Plasmodium RESA N-terminal domain-containing protein (PF3D7_1401600) in Plasmodium falciparum

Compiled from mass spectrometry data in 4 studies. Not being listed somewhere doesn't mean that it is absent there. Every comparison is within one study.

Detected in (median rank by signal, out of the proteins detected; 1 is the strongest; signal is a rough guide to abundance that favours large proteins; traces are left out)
gametocytes  #520 of 4300 (1 study)
cultured cells (Plasmodium falciparum with Homo sapiens)  #560 of 2500 (1 study)
cultured cells  #800 of 3800 (2 studies, 680 to 920)
asexual blood stage (Plasmodium falciparum with Homo sapiens)  #3200 of 5900 (1 study)